Bacillus subtilis yqiS (Probable phosphate butyryltransferase)

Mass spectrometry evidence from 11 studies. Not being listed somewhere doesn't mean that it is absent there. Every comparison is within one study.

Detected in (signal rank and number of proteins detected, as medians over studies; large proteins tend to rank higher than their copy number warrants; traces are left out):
- spores  rank 540 of 1800 (1 study)
- spores and germinating cells  rank 630 of 1500 (1 study)
- cultured cells  rank 720 of 1700 (6 studies, 190 to 1200)
- pellicle biofilm  rank 1300 of 2500 (1 study)

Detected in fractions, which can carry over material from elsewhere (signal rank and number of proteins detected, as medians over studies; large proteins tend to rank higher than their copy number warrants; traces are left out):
- cultured cells, cytosol  rank 230 of 800 (1 study)

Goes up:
- Bacillus subtilis PY79 wild-type cells; 3% ethanol (60 min) vs untreated: 6.8× (n=3)
- Bacillus subtilis PY79 cells with clean deletion of rsbRA-rsbS and all other stressosome components; 3% ethanol (60 min) vs untreated, in stressosome deletion strain: 5.5× (n=3)
- Bacillus subtilis PY79 cells with stop codons in rsbRA and rsbS and deletion of other stressosome components; 3% ethanol (60 min) vs untreated, in rsbRA/rsbS stop-codon strain: 4.1× (n=3)
- Bacillus subtilis cultures grown in LB medium at 37 °C; 60 min at 54 °C vs before heat shock, wild type: 3.2× (n=3)
- Bacillus subtilis 168 cells grown in LB; transition phase vs late exponential phase, wild type: 6.4× (n=4)
- Bacillus subtilis 168 cells grown in LB; transition phase vs late exponential phase, ymcA deletion: 3.6× (n=4)
- Bacillus subtilis 168 cells grown in LB; transition phase vs late exponential phase, (p)ppGpp0 mutant: 4× (n=4)
- Bacillus subtilis 168 cells grown in LB; transition phase vs late exponential phase, (p)ppGpp0 ymcA double mutant: 6.4× (n=4)
- Bacillus subtilis 168 cells grown in LB; ymcA deletion vs wild type, late exponential phase: 2.2× (n=4)
- pellicle biofilm of Bacillus subtilis NCIB 3610; 32 h vs 8 h of biofilm growth: 2.4× (n=3)

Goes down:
- Bacillus subtilis 168 cells grown in LB; ymcA deletion vs (p)ppGpp0 parent, late exponential phase: 1.5× (n=4)